## Large ribosomal subunit protein uL14c (rpl14), Zea mays

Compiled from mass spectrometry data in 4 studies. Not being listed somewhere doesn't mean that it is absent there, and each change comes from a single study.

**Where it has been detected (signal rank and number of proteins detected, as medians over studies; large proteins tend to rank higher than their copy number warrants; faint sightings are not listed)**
- leaf  #270 of 1400 (2 studies, 200 to 340)
- leaf (Zea mays with Bipolaris maydis)  #440 of 680 (1 study)

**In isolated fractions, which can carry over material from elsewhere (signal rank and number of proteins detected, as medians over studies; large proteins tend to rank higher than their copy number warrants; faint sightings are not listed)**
- leaf, depleted of abundant proteins  #380 of 2100 (1 study)

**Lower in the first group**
- leaves of popcorn inbred line L80 (low nitrogen use efficiency) at V6 stage | low nitrogen (10% N) vs high nitrogen (100% N) | 1.8x (n=3)
- RuBisCO-depleted leaf extracts of maize inbred B73 | drought (10 days) vs well-watered, in inbred B73 | 1.9x (n=3)
- leaves of popcorn maize seedlings of the osmotic-tolerant inbred line 1824-2 | PEG osmotic stress vs control in tolerant line | 2.1x (n=3)
- leaves of popcorn maize seedlings of the osmotic-sensitive inbred line 1877-3 | PEG osmotic stress vs control in sensitive line | 5.7x (n=3)